**Gzma – Granzyme A in Rattus norvegicus**

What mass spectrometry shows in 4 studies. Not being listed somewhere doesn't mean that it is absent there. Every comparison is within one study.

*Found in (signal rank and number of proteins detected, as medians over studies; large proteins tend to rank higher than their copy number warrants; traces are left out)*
intestinal fluid | #220 of 480 (1 study)
liver | #2200 of 3400 (1 study)
lung | #4700 of 7600 (2 studies, 2800 to 6600)

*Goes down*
pregnancy (day 18 of gestation) vs non-pregnant [liver of adult female Wistar rats]: 1.6x (n=7)